At5g45210, Disease resistance protein (TIR-NBS-LRR class) family in Arabidopsis thaliana

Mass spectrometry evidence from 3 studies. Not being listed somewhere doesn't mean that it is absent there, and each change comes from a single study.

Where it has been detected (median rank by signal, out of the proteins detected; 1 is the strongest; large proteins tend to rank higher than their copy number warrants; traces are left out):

  root  #4400 of 7100 (2 studies, 3800 to 4900)

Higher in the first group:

  Arabidopsis thaliana Col-0 plants | nitrogen starvation vs control with nitrogen | 2.9-fold (n=4)
  Arabidopsis thaliana plants | nitrogen starvation vs control with nitrogen, in atg5 knockout | 3.5-fold (n=4)
  Arabidopsis thaliana plants | nitrogen starvation vs control with nitrogen, in atg7 knockout | 2.4-fold (n=4)